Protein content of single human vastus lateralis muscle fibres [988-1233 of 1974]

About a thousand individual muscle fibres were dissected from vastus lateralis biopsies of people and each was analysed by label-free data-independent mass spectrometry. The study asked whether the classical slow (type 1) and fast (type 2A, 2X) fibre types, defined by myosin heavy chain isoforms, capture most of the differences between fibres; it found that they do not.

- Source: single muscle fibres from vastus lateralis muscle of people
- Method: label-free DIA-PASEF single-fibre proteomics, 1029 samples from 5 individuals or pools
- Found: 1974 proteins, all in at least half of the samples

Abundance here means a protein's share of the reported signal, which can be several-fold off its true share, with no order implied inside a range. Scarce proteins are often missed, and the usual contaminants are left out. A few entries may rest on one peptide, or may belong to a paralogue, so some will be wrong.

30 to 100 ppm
- Isobutyryl-CoA dehydrogenase, mitochondrial (ACAD8) [Q9UKU7]
- Adenosine deaminase (ADA) [P00813]
- Alcohol dehydrogenase class-3 (ADH5) [P11766]
- Aminoacyl tRNA synthase complex-interacting multifunctional protein 1 (AIMP1) [Q12904]
- Aldo-keto reductase family 1 member C3 (AKR1C3) [P42330]
- Methylmalonate-semialdehyde/malonate-semialdehyde dehydrogenase [acylating], mitochondrial (ALDH6A1) [Q02252]
- Alpha-protein kinase 3 (ALPK3) [Q96L96]
- Apolipoprotein D (APOD) [P05090]
- Coatomer subunit delta (ARCN1) [P48444]
- Damage-control phosphatase ARMT1 (ARMT1) [Q9H993]
- Aspartoacylase (ASPA) [P45381]
- Outer mitochondrial transmembrane helix translocase (ATAD1) [Q8NBU5]
- ATPase family AAA domain-containing protein 3A (ATAD3A) [Q9NVI7]
- Complement C4-A (C4A) [P0C0L4]
- C7orf55
- Complement component C8 alpha chain (C8A) [P07357]
- C9orf89
- Voltage-dependent calcium channel gamma-1 subunit (CACNG1) [Q06432]
- Calcium/calmodulin-dependent protein kinase type II subunit alpha (CAMK2A) [Q9UQM7]
- 3-oxoacyl-[acyl-carrier-protein] reductase (CBR4) [Q8N4T8]
- T-complex protein 1 subunit zeta (CCT6A) [P40227]
- Cerebral dopamine neurotrophic factor (CDNF) [Q49AH0]
- Calcineurin B homologous protein 1 (CHP1) [Q99653]
- CDGSH iron-sulfur domain-containing protein 2 (CISD2) [Q8N5K1]
- CLIP-associating protein 2 (CLASP2) [O75122]
- CAP-Gly domain-containing linker protein 1 (CLIP1) [P30622]
- Methylosome subunit pICln (CLNS1A) [P54105]
- Clusterin (CLU) [P10909]
- Clustered mitochondria protein homolog (CLUH) [O75153]
- COX assembly mitochondrial protein homolog (CMC1) [Q7Z7K0]
- Cardiomyopathy-associated protein 5 (CMYA5) [Q8N3K9]
- Cytosolic non-specific dipeptidase (CNDP2) [Q96KP4]
- Bifunctional coenzyme A synthase (COASY) [Q13057]
- COP9 signalosome complex subunit 4 (COPS4) [Q9BT78]
- COP9 signalosome complex subunit 7a (COPS7A) [Q9UBW8]
- Cytochrome c oxidase copper chaperone (COX17) [Q14061]
- Cytochrome c oxidase subunit 6B1 (COX6B1) [P14854]
- Serine/threonine-protein phosphatase CPPED1 (CPPED1) [Q9BRF8]
- Casein kinase II subunit alpha (CSNK2A1) [P68400]
- Cysteine and glycine-rich protein 1 (CSRP1) [P21291]
- C-terminal-binding protein 1 (CTBP1) [Q13363]
- Cullin-3 (CUL3) [Q13618]
- Lipoamide acyltransferase component of branched-chain alpha-keto acid dehydrogenase complex, mitochondrial (DBT) [P11182]
- Dynactin subunit 1 (DCTN1) [Q14203]
- ATP-dependent RNA helicase DDX1 (DDX1) [Q92499]
- Probable ATP-dependent RNA helicase DDX17 (DDX17) [Q92841]
- ATP-dependent RNA helicase DDX3Y (DDX3Y) [O15523]
- DnaJ homolog subfamily A member 2 (DNAJA2) [O60884]
- DnaJ homolog subfamily A member 4 (DNAJA4) [Q8WW22]
- Deoxyribonuclease-2-beta (DNASE2B) [Q8WZ79]
- Aspartyl aminopeptidase (DNPEP) [Q9ULA0]
- 5-hydroxymethyl-dUMP N-hydrolase (DNPH1) [O43598]
- Dipeptidyl peptidase 3 (DPP3) [Q9NY33]
- Dihydropyrimidinase-related protein 2 (DPYSL2) [Q16555]
- Dystrobrevin alpha (DTNA) [Q9Y4J8]
- Cytoplasmic dynein 1 light intermediate chain 1 (DYNC1LI1) [Q9Y6G9]
- Dynein light chain 2, cytoplasmic (DYNLL2) [Q96FJ2]
- Nondiscriminating glutamyl-tRNA synthetase EARS2, mitochondrial (EARS2) [Q5JPH6]
- Endothelial differentiation-related factor 1 (EDF1) [O60869]
- Elongation factor 1-alpha 1 (EEF1A1) [P68104]
- Eukaryotic translation initiation factor 3 subunit B (EIF3B) [P55884]
- Eukaryotic translation initiation factor 3 subunit C (EIF3C) [Q99613]
- Eukaryotic translation initiation factor 3 subunit F (EIF3F) [O00303]
- Eukaryotic translation initiation factor 3 subunit J (EIF3J) [O75822]
- Eukaryotic translation initiation factor 3 subunit M (EIF3M) [Q7L2H7]
- Eukaryotic translation initiation factor 4E (EIF4E) [P06730]
- EPM2A
- Enhancer of rudimentary homolog (ERH) [P84090]
- Extended synaptotagmin-1 (ESYT1) [Q9BSJ8]
- Fatty acid-binding protein 5 (FABP5) [Q01469]
- Fumarylacetoacetase (FAH) [P16930]
- FAM49B
- Fibulin-5 (FBLN5) [Q9UBX5]
- Farnesyl pyrophosphate synthase (FDPS) [P14324]
- Ferrochelatase, mitochondrial (FECH) [P22830]
- Mitochondrial fission 1 protein (FIS1) [Q9Y3D6]
- Fat storage-inducing transmembrane protein 1 (FITM1) [A5D6W6]
- Peptidyl-prolyl cis-trans isomerase FKBP2 (FKBP2) [P26885]
- Protein flightless-1 homolog (FLII) [Q13045]
- Fascin (FSCN1) [Q16658]
- RNA-binding protein FXR1 (FXR1) [P51114]
- Ras GTPase-activating protein-binding protein 1 (G3BP1) [Q13283]
- Neutral alpha-glucosidase AB (GANAB) [Q14697]
- Rab GDP dissociation inhibitor alpha (GDI1) [P31150]
- Glyoxalase domain-containing protein 4 (GLOD4) [Q9HC38]
- Glutaredoxin-3 (GLRX3) [O76003]
- Glutamate dehydrogenase 1, mitochondrial (GLUD1) [P00367]
- GNB2L1
- Phospholipid hydroperoxide glutathione peroxidase GPX4 (GPX4) [P36969]
- GrpE protein homolog 1, mitochondrial (GRPEL1) [Q9HAV7]
- G-rich sequence factor 1 (GRSF1) [Q12849]
- Eukaryotic peptide chain release factor GTP-binding subunit ERF3A (GSPT1) [P15170]
- Glutathione synthetase (GSS) [P48637]
- Adenosine 5'-monophosphoramidase HINT3 (HINT3) [Q9NQE9]
- HIST2H2AB
- Hydroxymethylglutaryl-CoA lyase, mitochondrial (HMGCL) [P35914]
- Heterogeneous nuclear ribonucleoprotein A3 (HNRNPA3) [P51991]
- Heterogeneous nuclear ribonucleoprotein D0 (HNRNPD) [Q14103]
- Heterogeneous nuclear ribonucleoprotein H (HNRNPH1) [P31943]
- Homer protein homolog 1 (HOMER1) [Q86YM7]
- HRSP12
- Peroxisomal multifunctional enzyme type 2 (HSD17B4) [P51659]
- Heat shock protein beta-8 (HSPB8) [Q9UJY1]
- E3 ubiquitin-protein ligase HUWE1 (HUWE1) [Q7Z6Z7]
- IARS
- Isocitrate dehydrogenase [NAD] subunit beta, mitochondrial (IDH3B) [O43837]
- Isocitrate dehydrogenase [NAD] subunit gamma, mitochondrial (IDH3G) [P51553]
- Interleukin enhancer-binding factor 2 (ILF2) [Q12905]
- 2-hydroxyacyl-CoA lyase 2 (ILVBL) [A1L0T0]
- Isochorismatase domain-containing protein 2 (ISOC2) [Q96AB3]
- Inter-alpha-trypsin inhibitor heavy chain H2 (ITIH2) [P19823]
- Inter-alpha-trypsin inhibitor heavy chain H4 (ITIH4) [Q14624]
- Inosine triphosphate pyrophosphatase (ITPA) [Q9BY32]
- Kinesin-1 heavy chain (KIF5B) [P33176]
- Lysosome-associated membrane glycoprotein 2 (LAMP2) [P13473]
- Probable D-lactate dehydrogenase, mitochondrial (LDHD) [Q86WU2]
- Mitochondrial proton/calcium exchanger protein (LETM1) [O95202]
- Galectin-related protein (LGALSL) [Q3ZCW2]
- LOC285556
- Leucine-rich repeat-containing protein 40 (LRRC40) [Q9H9A6]
- Leucine-rich repeat-containing protein 59 (LRRC59) [Q96AG4]
- Lanosterol synthase (LSS) [P48449]
- Lysophospholipase-like protein 1 (LYPLAL1) [Q5VWZ2]
- Complex III assembly factor LYRM7 (LYRM7) [Q5U5X0]
- Alpha-mannosidase 2C1 (MAN2C1) [Q9NTJ4]
- Microtubule-associated protein RP/EB family member 2 (MAPRE2) [Q15555]
- MARS
- Methionine adenosyltransferase 2 subunit beta (MAT2B) [Q9NZL9]
- Matrin-3 (MATR3) [P43243]
- Malignant T-cell-amplified sequence 1 (MCTS1) [Q9ULC4]
- Calcium uniporter protein, mitochondrial (MCU) [Q8NE86]
- NAD-dependent malic enzyme, mitochondrial (ME2) [P23368]
- Enoyl-[acyl-carrier-protein] reductase, mitochondrial (MECR) [Q9BV79]
- Mannosyl-oligosaccharide glucosidase (MOGS) [Q13724]
- Large ribosomal subunit protein bL12m (MRPL12) [P52815]
- Large ribosomal subunit protein bL19m (MRPL19) [P49406]
- Large ribosomal subunit protein mL38 (MRPL38) [Q96DV4]
- Small ribosomal subunit protein mS22 (MRPS22) [P82650]
- Small ribosomal subunit protein mS23 (MRPS23) [Q9Y3D9]
- Ribosome-recycling factor, mitochondrial (MRRF) [Q96E11]
- Cytochrome c oxidase subunit 1 (MT-CO1) [P00395]
- Cytochrome c oxidase subunit 3 (MT-CO3) [P00414]
- NADH-ubiquinone oxidoreductase chain 1 (MT-ND1) [P03886]
- NADH-ubiquinone oxidoreductase chain 2 (MT-ND2) [P03891]
- MUT
- NEDD8-activating enzyme E1 regulatory subunit (NAE1) [Q13564]
- Nicotinate phosphoribosyltransferase (NAPRT) [Q6XQN6]
- NARS
- NADH dehydrogenase [ubiquinone] 1 beta subcomplex subunit 6 (NDUFB6) [O95139]
- NADH dehydrogenase [ubiquinone] 1 subunit C1, mitochondrial (NDUFC1) [O43677]
- NIF3-like protein 1 (NIF3L1) [Q9GZT8]
- Protein NipSnap homolog 3A (NIPSNAP3A) [Q9UFN0]
- Ribosyldihydronicotinamide dehydrogenase [quinone] (NQO2) [P16083]
- Vesicle-fusing ATPase (NSF) [P46459]
- Platelet-activating factor acetylhydrolase IB subunit beta (PAFAH1B1) [P43034]
- Platelet-activating factor acetylhydrolase IB subunit alpha1 (PAFAH1B3) [Q15102]
- Serine/threonine-protein kinase PAK 2 (PAK2) [Q13177]
- Propionyl-CoA carboxylase alpha chain, mitochondrial (PCCA) [P05165]
- Propionyl-CoA carboxylase beta chain, mitochondrial (PCCB) [P05166]
- Programmed cell death protein 5 (PDCD5) [O14737]
- [Pyruvate dehydrogenase (acetyl-transferring)] kinase isozyme 2, mitochondrial (PDK2) [Q15119]
- 6-phosphofructo-2-kinase/fructose-2,6-bisphosphatase 1 (PFKFB1) [P16118]
- 6-phosphogluconolactonase (PGLS) [O95336]
- Phosphoglucomutase-like protein 5 (PGM5) [Q15124]
- Peptidyl-prolyl cis-trans isomerase NIMA-interacting 1 (PIN1) [Q13526]
- Presequence protease, mitochondrial (PITRM1) [Q5JRX3]
- Perilipin-2 (PLIN2) [Q99541]
- Procollagen-lysine,2-oxoglutarate 5-dioxygenase 1 (PLOD1) [Q02809]
- Mitochondrial-processing peptidase subunit alpha (PMPCA) [Q10713]
- Protein phosphatase 3 catalytic subunit alpha (PPP3CA) [Q08209]
- Serine/threonine-protein phosphatase 5 (PPP5C) [P53041]
- Peroxiredoxin-4 (PRDX4) [Q13162]
- Pre-mRNA-processing factor 6 (PRPF6) [O94906]
- Proteasome subunit beta type-4 (PSMB4) [P28070]
- 26S proteasome regulatory subunit 7 (PSMC2) [P35998]
- 26S proteasome non-ATPase regulatory subunit 1 (PSMD1) [Q99460]
- 26S proteasome non-ATPase regulatory subunit 12 (PSMD12) [O00232]
- Putative peptidyl-tRNA hydrolase PTRHD1 (PTRHD1) [Q6GMV3]
- UV excision repair protein RAD23 homolog B (RAD23B) [P54727]
- Receptor expression-enhancing protein 5 (REEP5) [Q00765]
- Regulator of microtubule dynamics protein 1 (RMDN1) [Q96DB5]
- E3 ubiquitin-protein ligase RNF123 (RNF123) [Q5XPI4]
- Large ribosomal subunit protein uL13 (RPL13A) [P40429]
- Large ribosomal subunit protein uL23 (RPL23A) [P62750]
- Large ribosomal subunit protein eL27 (RPL27) [P61353]
- Large ribosomal subunit protein eL38 (RPL38) [P63173]
- Large ribosomal subunit protein uL18 (RPL5) [P46777]
- Large ribosomal subunit protein eL8 (RPL7A) [P62424]
- Large ribosomal subunit protein uL6 (RPL9) [P32969]
- Small ribosomal subunit protein uS17 (RPS11) [P62280]
- Small ribosomal subunit protein eS12 (RPS12) [P25398]
- Small ribosomal subunit protein uS15 (RPS13) [P62277]
- Small ribosomal subunit protein uS5 (RPS2) [P15880]
- Ribosomal protein eS27-like (RPS27L) [Q71UM5]
- Small ribosomal subunit protein uS3 (RPS3) [P23396]
- GTP-binding protein RAD (RRAD) [P55042]
- RNA-splicing ligase RtcB homolog (RTCB) [Q9Y3I0]
- Reticulon-3 (RTN3) [O95197]
- Protein S100-A11 (S100A11) [P31949]
- Serine--tRNA ligase, mitochondrial (SARS2) [Q9NP81]
- Ribosome maturation protein SBDS (SBDS) [Q9Y3A5]
- Protein SCO1 homolog, mitochondrial (SCO1) [O75880]
- Sterol carrier protein 2 (SCP2) [P22307]
- Protein transport protein Sec23A (SEC23A) [Q15436]
- Antithrombin-III (SERPINC1) [P01008]
- Plasma protease C1 inhibitor (SERPING1) [P05155]
- Beta-sarcoglycan (SGCB) [Q16585]
- NAD-dependent protein deacylase sirtuin-5, mitochondrial (SIRT5) [Q9NXA8]
- Solute carrier family 2, facilitated glucose transporter member 1 (SLC2A1) [P11166]
- Solute carrier family 2, facilitated glucose transporter member 4 (SLC2A4) [P14672]
- SRA stem-loop-interacting RNA-binding protein, mitochondrial (SLIRP) [Q9GZT3]
- Small integral membrane protein 20 (SMIM20) [Q8N5G0]
- Small nuclear ribonucleoprotein E (SNRPE) [P62304]
- Spectrin alpha chain, non-erythrocytic 1 (SPTAN1) [Q13813]
- Signal recognition particle 14 kDa protein (SRP14) [P37108]
- E3 ubiquitin-protein ligase CHIP (STUB1) [Q9UNE7]
- Syntaxin-binding protein 3 (STXBP3) [O00186]
- Small ubiquitin-related modifier 2 (SUMO2) [P61956]
- Supervillin (SVIL) [O95425]
- Synaptojanin-2-binding protein (SYNJ2BP) [P57105]
- TBC1 domain family member 17 (TBC1D17) [Q9HA65]
- TCEB2
- Dimethyladenosine transferase 2, mitochondrial (TFB2M) [Q9H5Q4]
- Mitochondrial import inner membrane translocase subunit TIM50 (TIMM50) [Q3ZCQ8]
- Transmembrane emp24 domain-containing protein 10 (TMED10) [P49755]
- Tensin-1 (TNS1) [Q9HBL0]
- Toll-interacting protein (TOLLIP) [Q9H0E2]
- Target of Myb1 membrane trafficking protein (TOM1) [O60784]
- Tumor protein D54 (TPD52L2) [O43399]
- Tryptase beta-2 (TPSB2) [P20231]
- Tubulin beta-2B chain (TUBB2B) [Q9BVA1]
- Beta-taxilin (TXLNB) [Q8N3L3]
- Thioredoxin reductase 1, cytoplasmic (TXNRD1) [Q16881]
- Ubiquitin-associated domain-containing protein 1 (UBAC1) [Q9BSL1]
- Ubiquitin-associated protein 2 (UBAP2) [Q5T6F2]
- UBX domain-containing protein 1 (UBXN1) [Q04323]
- Ubiquitin carboxyl-terminal hydrolase isozyme L1 (UCHL1) [P09936]
- Ubiquitin-fold modifier 1 (UFM1) [P61960]
- VARS
- Vitamin K epoxide reductase complex subunit 1-like protein 1 (VKORC1L1) [Q8N0U8]
- Vacuolar protein sorting-associated protein 35 (VPS35) [Q96QK1]
- Vitronectin (VTN) [P04004]
- X-ray repair cross-complementing protein 6 (XRCC6) [P12956]
- 14-3-3 protein eta (YWHAH) [Q04917]
- ZAK
- Zinc finger protein 318 (ZNF318) [Q5VUA4]